H2afx Histone H2A, Rattus norvegicus [D3ZXP3]

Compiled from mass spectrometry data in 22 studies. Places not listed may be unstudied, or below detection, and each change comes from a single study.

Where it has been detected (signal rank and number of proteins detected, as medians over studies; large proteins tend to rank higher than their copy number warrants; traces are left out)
  nucleus accumbens: no. 12 of 4600 (1 study)
  medial prefrontal cortex: no. 45 of 4500 (1 study)
  left atrium: no. 250 of 5600 (1 study)
  oligodendrocyte precursor cells: no. 240 of 3400 (1 study)
  right atrium: no. 320 of 5700 (1 study)
  left ventricle: no. 340 of 5400 (1 study)
  hippocampus: no. 360 of 5000 (4 studies, 81 to 1100)
  RCS cells: no. 360 of 3400 (1 study)
  R28 cells: no. 420 of 4200 (1 study)
  right ventricle: no. 610 of 5300 (1 study)
  INS-1 cells: no. 720 of 5000 (1 study)
  thymus: no. 760 of 3800 (1 study)
  heart: no. 740 of 3200 (4 studies, 11 to 2800)
  neurointermediate lobe of pituitary: no. 1300 of 7400 (2 studies, 360 to 2200)
  heart left ventricle: no. 1000 of 3300 (2 studies, 500 to 1600)
  cortical neurons: no. 1600 of 4700 (1 study)
  frontal cortex: no. 2800 of 6700 (1 study)
  cardiomyocytes: no. 2700 of 5500 (1 study)

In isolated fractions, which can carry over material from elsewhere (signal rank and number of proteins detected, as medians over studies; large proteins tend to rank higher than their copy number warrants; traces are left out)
  L6 myoblasts, membranes: no. 780 of 6200 (1 study)

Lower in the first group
  3 days of differentiation vs undifferentiated myoblasts [membrane-enriched fraction of rat L6 myoblast cell line differentiated into myotubes]: 1.9× (n=3)
  7-day myotubes vs undifferentiated myoblasts [membrane-enriched fraction of rat L6 myoblast cell line differentiated into myotubes]: 1.5× (n=3)
  Torin1 vs untreated, Tex264 knockout [rat RCS chondrosarcoma cells]: 2.1× (n=4)